**Protein content of unstimulated CD14+ monocytes from healthy human donors (1 to 531 of 3187)**

Blood mononuclear cells from healthy people were separated on a density gradient, and monocytes were then selected with CD14 magnetic beads. The cells were cultured for 4 hours in medium with 5% fetal calf serum without stimulation. These donors served as controls for patients with mevalonate kinase deficiency.

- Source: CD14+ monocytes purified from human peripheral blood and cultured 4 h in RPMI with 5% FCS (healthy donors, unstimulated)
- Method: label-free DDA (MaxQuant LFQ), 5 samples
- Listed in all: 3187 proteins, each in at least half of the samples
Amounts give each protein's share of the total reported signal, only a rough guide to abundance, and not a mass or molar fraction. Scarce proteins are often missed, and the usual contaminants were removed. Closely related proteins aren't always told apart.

| gene name | abundance (%) |
| --- | --- |
| ACTG1 | 6.1 |
| VIM | 3.8 |
| S100A9 | 3.3 |
| H4C1 | 2.8 |
| H2BC15 | 2.2 |
| MYH9 | 2.2 |
| AHNAK | 2 |
| FLNA | 1.8 |
| S100A8 | 1.8 |
| TMSB4X | 1.7 |
| MPO | 1.6 |
| ENO1 | 1.5 |
| LCP1 | 1.5 |
| H1-3 | 1.5 |
| LYZ | 1.3 |
| H2AX | 1.1 |
| H2AC18 | 1.1 |
| H1-5 | 1.1 |
| PKM | 0.98 |
| Hist1h3a | 0.95 |
| GAPDH | 0.89 |
| ANXA2 | 0.89 |
| CFL1 | 0.84 |
| MSN | 0.75 |
| PGK1 | 0.74 |
| TLN1 | 0.69 |
| LMNB1 | 0.66 |
| TKT | 0.66 |
| PPIA | 0.64 |
| ANXA1 | 0.64 |
| CORO1A | 0.59 |
| ALDOA | 0.55 |
| TUBA1B | 0.51 |
| PLEC | 0.48 |
| PFN1 | 0.46 |
| TUBB4B | 0.45 |
| TPM3 | 0.45 |
| HSPA8 | 0.44 |
| HNRNPA2B1 | 0.42 |
| HSPA5 | 0.41 |
| TPI1 | 0.41 |
| HMGB2 | 0.39 |
| P4HB | 0.39 |
| MNDA | 0.39 |
| YWHAZ | 0.37 |
| TMSB10 | 0.37 |
| ACTN4 | 0.36 |
| EEF1A1/EEF1A1P5 | 0.35 |
| ANXA6 | 0.35 |
| ARHGDIB | 0.35 |
| ANXA5 | 0.34 |
| CALM2 | 0.33 |
| PDIA3 | 0.32 |
| S100A4 | 0.32 |
| HMGB1/HMGB1P1 | 0.31 |
| IQGAP1 | 0.3 |
| PGAM1 | 0.3 |
| HNRNPU | 0.29 |
| SAMHD1 | 0.29 |
| MYL6 | 0.29 |
| LGALS1 | 0.27 |
| CAPG | 0.26 |
| ATP5F1B | 0.26 |
| HSP90B1 | 0.26 |
| ATP5F1A | 0.25 |
| SERPINB1 | 0.25 |
| HNRNPK | 0.25 |
| CAP1 | 0.24 |
| NCL | 0.24 |
| YWHAB | 0.24 |
| HSP90AB1 | 0.24 |
| EEF2 | 0.23 |
| VCL | 0.22 |
| H1-4 | 0.22 |
| CAT | 0.22 |
| H1-2 | 0.21 |
| HSPA1B/HSPA1A | 0.21 |
| TUBB | 0.19 |
| HCLS1 | 0.19 |
| PGD | 0.19 |
| LDHA | 0.19 |
| HNRNPA1 | 0.19 |
| S100A11 | 0.18 |
| TALDO1 | 0.18 |
| SH3BGRL3 | 0.18 |
| CALR | 0.17 |
| HNRNPM | 0.17 |
| LSP1 | 0.17 |
| HSPD1 | 0.17 |
| GSTP1 | 0.16 |
| H2BC21 | 0.16 |
| HNRNPC | 0.16 |
| LDHB | 0.16 |
| PRDX1 | 0.16 |
| MYL12A/MYL12B | 0.16 |
| CLIC1 | 0.15 |
| NPM1 | 0.15 |
| H2AC6 | 0.15 |
| MACROH2A1 | 0.15 |
| ZYX | 0.15 |
| TAGLN2 | 0.15 |
| HSP90AA1 | 0.14 |
| RNH1 | 0.14 |
| S100A6 | 0.14 |
| VCP | 0.14 |
| TYMP | 0.14 |
| ACTR3 | 0.13 |
| UBA1 | 0.13 |
| CKAP4 | 0.13 |
| PCBP1 | 0.13 |
| FTH1 | 0.13 |
| GDI2 | 0.13 |
| PTPN6 | 0.13 |
| SFPQ | 0.12 |
| DPYSL2 | 0.12 |
| EIF5A/EIF5AL1/EIF5A2 | 0.12 |
| MDH2 | 0.12 |
| GSN | 0.12 |
| ACTN1 | 0.12 |
| GNAI2/GNAI1 | 0.12 |
| ARHGDIA | 0.12 |
| HNRNPD | 0.12 |
| STMN1 | 0.11 |
| AK2 | 0.11 |
| PARK7 | 0.11 |
| CLTC | 0.11 |
| CANX | 0.11 |
| CAPZB | 0.11 |
| HNRNPA3 | 0.11 |
| CAPZA1 | 0.11 |
| GPI | 0.11 |
| APOBR | 0.11 |
| EFHD2 | 0.1 |
| TMPO | 0.1 |
| HSPA9 | 0.1 |
| TPM4 | 0.1 |
| XRCC6 | 0.1 |
| RAC2 | 0.097 |
| LASP1 | 0.096 |
| ARPC1B | 0.096 |
| ACTR2 | 0.095 |
| ERP29 | 0.094 |
| HNRNPH1 | 0.092 |
| LRRFIP1 | 0.092 |
| HNRNPL | 0.091 |
| RPS27A | 0.09 |
| PDIA6 | 0.089 |
| SET | 0.089 |
| PTPRC | 0.087 |
| VASP | 0.086 |
| CES1 | 0.084 |
| RBMX | 0.084 |
| IDH1 | 0.084 |
| GANAB | 0.083 |
| H3-7 | 0.083 |
| FTL | 0.082 |
| STIP1 | 0.081 |
| COTL1 | 0.081 |
| PTMA | 0.08 |
| RPS3A | 0.08 |
| FKBP1A | 0.08 |
| ITGB2 | 0.08 |
| NUMA1 | 0.08 |
| PYCARD | 0.08 |
| ANP32A | 0.08 |
| RPL6 | 0.078 |
| YWHAE | 0.077 |
| DBNL | 0.077 |
| GLUD1 | 0.077 |
| ACTB | 0.077 |
| MDH1 | 0.076 |
| PLIN3 | 0.076 |
| KHSRP | 0.076 |
| SH3BGRL | 0.075 |
| PRDX5 | 0.075 |
| LAP3 | 0.073 |
| PPIB | 0.073 |
| MYO1F | 0.072 |
| DBI | 0.07 |
| SRSF1 | 0.07 |
| DDX17 | 0.07 |
| H2AZ2/H2AZ1 | 0.069 |
| H1-10 | 0.069 |
| BASP1 | 0.069 |
| RHOA | 0.069 |
| YBX1 | 0.068 |
| ILF3 | 0.066 |
| CCT3 | 0.066 |
| PDCD6IP | 0.066 |
| RPS8 | 0.066 |
| RPL7 | 0.066 |
| ATP6V1B2 | 0.065 |
| EEF1D | 0.065 |
| GMFG | 0.065 |
| HDGF | 0.065 |
| MTPN | 0.065 |
| NONO | 0.065 |
| RPL4 | 0.065 |
| FUBP1 | 0.065 |
| PDIA4 | 0.064 |
| RPS17 | 0.064 |
| LTA4H | 0.064 |
| NCF2 | 0.064 |
| ATP6V1A | 0.063 |
| EZR | 0.063 |
| PSME2 | 0.062 |
| SYNCRIP | 0.062 |
| IDH2 | 0.062 |
| CCT2 | 0.062 |
| CTSG | 0.061 |
| HADHA | 0.061 |
| XRCC5 | 0.061 |
| SERBP1 | 0.06 |
| EIF4A1 | 0.06 |
| CAST | 0.059 |
| COX5B | 0.059 |
| RPL5 | 0.059 |
| RPSA | 0.058 |
| PTBP1 | 0.058 |
| CBX3 | 0.058 |
| YWHAG | 0.058 |
| ACO2 | 0.058 |
| AIF1 | 0.058 |
| HMGN2 | 0.057 |
| HLA-B | 0.056 |
| GRB2 | 0.056 |
| DYNC1H1 | 0.056 |
| WDR1 | 0.056 |
| ACAA2 | 0.055 |
| SND1 | 0.055 |
| ALYREF | 0.054 |
| KCTD12 | 0.054 |
| MVP | 0.054 |
| PRKCSH | 0.054 |
| EEF1G | 0.054 |
| RAP1B/RAP1BL | 0.054 |
| SUN2 | 0.054 |
| RPS19 | 0.054 |
| COX5A | 0.054 |
| CYBB | 0.053 |
| RPLP2 | 0.053 |
| EIF4A3 | 0.053 |
| SLC25A5 | 0.052 |
| GPX1 | 0.052 |
| LGALS3 | 0.052 |
| COX4I1 | 0.051 |
| FABP5 | 0.051 |
| ALDH2 | 0.05 |
| EIF3A | 0.05 |
| PRAM1 | 0.05 |
| CORO1C | 0.05 |
| RPN1 | 0.049 |
| SRSF3 | 0.049 |
| PAK2 | 0.049 |
| CDC42 | 0.049 |
| WARS1 | 0.049 |
| DHX9 | 0.049 |
| HADHB | 0.049 |
| MTHFD1 | 0.048 |
| PABPC1 | 0.048 |
| FMNL1 | 0.048 |
| S100A12 | 0.048 |
| PSME1 | 0.048 |
| ATP5PD | 0.048 |
| ARPC3 | 0.047 |
| CCT8 | 0.047 |
| ITGAM | 0.047 |
| MIF | 0.046 |
| TUFM | 0.046 |
| PRKDC | 0.046 |
| SUB1 | 0.046 |
| RHOG | 0.046 |
| YWHAQ | 0.045 |
| RPL13 | 0.045 |
| HP1BP3 | 0.045 |
| TXN | 0.045 |
| RPS18 | 0.045 |
| NME2/NME2P1 | 0.045 |
| RPL23A | 0.045 |
| RCSD1 | 0.045 |
| RPL17 | 0.045 |
| G6PD | 0.045 |
| UQCRC1 | 0.045 |
| RAB7A | 0.045 |
| NCF1 | 0.045 |
| SPTAN1 | 0.045 |
| CAPN2 | 0.044 |
| DIAPH1 | 0.044 |
| RPS2 | 0.044 |
| CASP1 | 0.044 |
| BIN2 | 0.044 |
| YWHAH | 0.044 |
| ANXA11 | 0.044 |
| RPL10A | 0.043 |
| CLTA | 0.043 |
| CDV3 | 0.043 |
| MATR3 | 0.043 |
| PEBP1 | 0.042 |
| PRDX3 | 0.042 |
| ARHGAP45 | 0.042 |
| SULT1A1/SULT1A2 | 0.042 |
| RAN | 0.041 |
| RPLP1 | 0.041 |
| CSTB | 0.041 |
| ATP6V1E1 | 0.041 |
| ATP5PO | 0.041 |
| TMOD3 | 0.041 |
| CAPNS1 | 0.041 |
| UBE2N | 0.041 |
| FERMT3 | 0.041 |
| RPS14 | 0.04 |
| GLIPR2 | 0.04 |
| RPLP0 | 0.04 |
| RRBP1 | 0.039 |
| TBCA | 0.039 |
| RPS5 | 0.039 |
| CCT5 | 0.039 |
| CCT6A | 0.039 |
| CNDP2 | 0.038 |
| HSPE1 | 0.038 |
| STK10 | 0.038 |
| RPS6 | 0.038 |
| NHERF1 | 0.038 |
| APEX1 | 0.038 |
| PSMA1 | 0.038 |
| PGLS | 0.038 |
| RPL18 | 0.037 |
| RPS4X | 0.037 |
| HSPA4 | 0.037 |
| ACLY | 0.037 |
| RPL7A | 0.037 |
| ARPC2 | 0.037 |
| ACAT1 | 0.036 |
| PPP2R1A | 0.036 |
| S100A10 | 0.036 |
| SOD1 | 0.036 |
| ARHGEF1 | 0.036 |
| RANBP1 | 0.036 |
| HNRNPUL2 | 0.036 |
| EEF1B2 | 0.036 |
| GLRX | 0.035 |
| FLNB | 0.035 |
| TPD52L2 | 0.035 |
| ETFB | 0.035 |
| HNRNPAB | 0.035 |
| KHDRBS1 | 0.035 |
| MAPRE1 | 0.035 |
| SF3B2 | 0.035 |
| ARPC5 | 0.035 |
| RPS28 | 0.035 |
| RPS7 | 0.035 |
| RPL3 | 0.034 |
| HNRNPF | 0.034 |
| RPL12 | 0.034 |
| COX6C | 0.034 |
| PCMT1 | 0.034 |
| UQCRC2 | 0.034 |
| RPL27A | 0.034 |
| KPNB1 | 0.034 |
| EPRS1 | 0.034 |
| DDX39B | 0.034 |
| RPL10 | 0.034 |
| FUS | 0.033 |
| FBP1 | 0.033 |
| PRDX6 | 0.033 |
| TUBB8 | 0.033 |
| ANP32E | 0.033 |
| IL16 | 0.033 |
| ANP32B | 0.033 |
| HMGA1 | 0.033 |
| ARPC4 | 0.033 |
| RPL19 | 0.033 |
| RBM3 | 0.033 |
| ATP6V1G1 | 0.032 |
| LMNB2 | 0.032 |
| ANXA4 | 0.032 |
| DEK | 0.032 |
| SYK | 0.032 |
| RPL15 | 0.032 |
| MYO1G | 0.032 |
| CDC37 | 0.032 |
| SERPINB8 | 0.032 |
| SRP14 | 0.031 |
| PRKAR1A | 0.031 |
| PSMA5 | 0.031 |
| HLA-A | 0.031 |
| SQOR | 0.031 |
| ACADVL | 0.031 |
| SF3A1 | 0.031 |
| CD44 | 0.031 |
| BLVRB | 0.031 |
| HNRNPR | 0.031 |
| CTSS | 0.031 |
| GNB1 | 0.031 |
| CORO7 | 0.031 |
| RPS16 | 0.031 |
| TCP1 | 0.031 |
| HNRNPUL1 | 0.031 |
| RAD23B | 0.03 |
| SH3KBP1 | 0.03 |
| CYRIB | 0.03 |
| HYOU1 | 0.03 |
| RPS11 | 0.03 |
| PSMA7 | 0.03 |
| PHB1 | 0.03 |
| EIF1 | 0.03 |
| ETFA | 0.03 |
| PA2G4 | 0.03 |
| HINT1 | 0.03 |
| ERH | 0.03 |
| ECH1 | 0.03 |
| CPPED1 | 0.029 |
| RB1CC1 | 0.029 |
| ACIN1 | 0.029 |
| RTN4 | 0.029 |
| SEPTIN7 | 0.029 |
| TPP1 | 0.029 |
| TRIM28 | 0.029 |
| ARHGAP1 | 0.029 |
| RPS9 | 0.029 |
| SSB | 0.029 |
| ECHS1 | 0.029 |
| EIF4H | 0.029 |
| SERPINA1 | 0.028 |
| SRSF7 | 0.028 |
| SNRPD2 | 0.028 |
| HSPA6 | 0.028 |
| BCAP31 | 0.028 |
| UBE2L3 | 0.028 |
| PADI4 | 0.028 |
| GSTK1 | 0.028 |
| SOD2 | 0.028 |
| IMMT | 0.028 |
| EIF3C/EIF3CL | 0.028 |
| THEMIS2 | 0.027 |
| OSTF1 | 0.027 |
| CYBA | 0.027 |
| PGM1 | 0.027 |
| USP5 | 0.027 |
| UGGT1 | 0.027 |
| PLEK | 0.027 |
| IQGAP2 | 0.027 |
| MTDH | 0.027 |
| FKBP15 | 0.027 |
| AKR1B1 | 0.027 |
| RPS3 | 0.027 |
| RPS25 | 0.027 |
| FH | 0.027 |
| STXBP2 | 0.026 |
| RPS21 | 0.026 |
| SAFB | 0.026 |
| RPS20 | 0.026 |
| CCT4 | 0.026 |
| AKR1A1 | 0.026 |
| SPTBN1 | 0.026 |
| EWSR1 | 0.026 |
| RPL29 | 0.026 |
| NAGK | 0.026 |
| SMC3 | 0.026 |
| HNRNPA0 | 0.026 |
| FCN1 | 0.026 |
| NAP1L4 | 0.025 |
| CLINT1 | 0.025 |
| SF3B1 | 0.025 |
| CAPN1 | 0.025 |
| SMC1A | 0.025 |
| WAS | 0.025 |
| NARS1 | 0.025 |
| MYL1/MYL3 | 0.025 |
| PPP1CA | 0.025 |
| RPS13 | 0.025 |
| NASP | 0.024 |
| NNT | 0.024 |
| VAPA | 0.024 |
| CTSD | 0.024 |
| TPR | 0.024 |
| GSTO1 | 0.024 |
| CHMP4B | 0.024 |
| RPL24 | 0.024 |
| HK3 | 0.024 |
| DDX5 | 0.024 |
| RPL27 | 0.024 |
| CCT7 | 0.024 |
| HSD17B4 | 0.023 |
| SRSF2 | 0.023 |
| PSMB8 | 0.023 |
| FKBP5 | 0.023 |
| RTCB | 0.023 |
| MYO18A | 0.023 |
| ATIC | 0.023 |
| RNPEP | 0.023 |
| SEPTIN9 | 0.023 |
| RPS10/RPS10P5 | 0.023 |
| MAP4 | 0.023 |
| TWF2 | 0.023 |
| HNRNPH3 | 0.023 |
| PYGL | 0.023 |
| HK1 | 0.023 |
| TES | 0.023 |
| RPS12 | 0.023 |
| THRAP3 | 0.023 |
| EHD1 | 0.023 |
| GNB2 | 0.022 |
| SDHA | 0.022 |
| ATP5PF | 0.022 |
| NSF | 0.022 |
| TPT1 | 0.022 |
| DOCK2 | 0.022 |
| NAP1L1 | 0.022 |
| DLD | 0.021 |
| DCTN1 | 0.021 |
| GCA | 0.021 |
| RALY | 0.021 |
| EIF3G | 0.021 |
| PSMC3 | 0.021 |
| CNN2 | 0.021 |
| CBR1 | 0.021 |
| RPL26 | 0.021 |
| PFKL | 0.021 |
| UGP2 | 0.021 |
| B2M | 0.021 |
| TOR1AIP1 | 0.021 |
| RBM14 | 0.021 |
| AKAP13 | 0.021 |
| COPA | 0.021 |
| PSMA6 | 0.021 |
| SNX2 | 0.021 |
| CD14 | 0.021 |
| SERPINB10 | 0.021 |
| SEPTIN2 | 0.021 |
| AZU1 | 0.021 |

S100A9 and S100A8, myeloperoxidase, lysozyme and plastin-2 rank among the most abundant proteins, alongside actin, vimentin and histones. The myeloid nuclear differentiation antigen MNDA also appears near the top, consistent with a monocyte population.